# Saccharomyces cerevisiae RKM1 (Ribosomal lysine N-methyltransferase 1) [Q08961]

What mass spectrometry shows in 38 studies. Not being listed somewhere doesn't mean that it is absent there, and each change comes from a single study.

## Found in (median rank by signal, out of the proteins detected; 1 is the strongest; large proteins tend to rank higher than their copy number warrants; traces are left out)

• cultured cells [rank 2000 of 3800 (35 studies, middle half 1600 to 2400)]
• meiotic cells [rank 1700 of 2600 (1 study)]

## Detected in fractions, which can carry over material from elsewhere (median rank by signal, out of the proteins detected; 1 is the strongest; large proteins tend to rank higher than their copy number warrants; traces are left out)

• cultured cells, chromatin [rank 1100 of 4600 (1 study)]

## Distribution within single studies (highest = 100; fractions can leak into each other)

• fractions of cultured cells: cytosol 100, 24,000 g pellet 8, 3,000 g pellet 3, 6,000 g pellet 2, down to 12,000 g pellet 2

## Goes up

• Saccharomyces cerevisiae chemostat cultures at dilution rate 0.2 per hour; nitrogen limitation (C/N 30) vs carbon limitation: 1.4-fold (n=2)
• Saccharomyces cerevisiae chemostat cultures at dilution rate 0.2 per hour; nitrogen limitation (C/N 50) vs carbon limitation: 1.3-fold (n=2)
• chromatin fraction of alpha-factor G1-arrested Saccharomyces cerevisiae cells; Zeocin vs untreated, in wild-type cells: 1.5-fold (n=3)
• Saccharomyces cerevisiae anchor-away strain cells; 42 °C for 30 min vs 25 °C, control strain: 3.8-fold (n=3)
• Saccharomyces cerevisiae anchor-away strain cells; 42 °C for 30 min vs 25 °C, Hsf1-depleted Msn2/4-deleted cells: 5.3-fold (n=3)
• Saccharomyces cerevisiae anchor-away strain cells; Hsf1 depletion with Msn2/Msn4 deletion vs control strain, at 37 °C for 30 min: 2.8-fold (n=3)

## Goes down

• soluble fraction of Saccharomyces cerevisiae cultures; 46 °C for 10 min vs 25 °C: 5.8-fold (n=3)
• soluble fraction of Saccharomyces cerevisiae cultures; 46 °C for 30 min vs 25 °C: quantified only in 25 °C (n=3)
• Saccharomyces cerevisiae cells; 42 °C for 60 min vs 25 °C, Hsf1-depleted Msn2/4-deleted cells: quantified only in Mutant soluble 25C (n=3)
• Saccharomyces cerevisiae cells; Hsf1 depletion with Msn2/Msn4 deletion vs wild type, at 42 °C for 60 min: quantified only in WT soluble 42C (n=3)